Tc00.1047053511151.90 (Glycerol-3-phosphate dehydrogenase) in Trypanosoma cruzi

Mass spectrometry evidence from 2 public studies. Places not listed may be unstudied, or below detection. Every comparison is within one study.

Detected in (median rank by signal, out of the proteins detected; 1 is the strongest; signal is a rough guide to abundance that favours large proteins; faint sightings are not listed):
- trypomastigotes; no. 630 of 3400 (1 study)
- epimastigotes; no. 1200 of 7500 (1 study)
- amastigotes; no. 1200 of 4700 (1 study)
- cultured cells; no. 1100 of 1900 (1 study)